Bacteroides thetaiotaomicron UDP-2,3-diacylglucosamine hydrolase (BT_3697) [Q8A1G4]

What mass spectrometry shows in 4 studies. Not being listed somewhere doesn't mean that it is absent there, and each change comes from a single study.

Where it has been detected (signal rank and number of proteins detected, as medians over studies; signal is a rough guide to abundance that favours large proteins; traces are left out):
  cultured cells (Bacteroides thetaiotaomicron with Agathobacter rectalis) — rank 1200 of 2000 (1 study)
  cultured cells — rank 1300 of 2100 (2 studies)

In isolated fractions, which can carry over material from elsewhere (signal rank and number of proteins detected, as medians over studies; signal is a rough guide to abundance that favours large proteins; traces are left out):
  cultured cells, membranes — rank 700 of 3200 (1 study)

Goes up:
  Bacteroides thetaiotaomicron VPI-5482 cultures in minimal medium; egg-white protein vs glucose as sole carbon source: 3.1× (n=3)
  Bacteroides thetaiotaomicron VPI-5482 cultures in minimal medium; mucin vs glucose as sole carbon source: 2.8× (n=3)
  Bacteroides thetaiotaomicron VPI-5482 cultures in minimal medium; soy protein vs glucose as sole carbon source: 2.5× (n=3)
  whole cells of Bacteroides thetaiotaomicron VPI-5482; BT1221 (G6PDH) deletion vs wild type: 1.6× (n=6)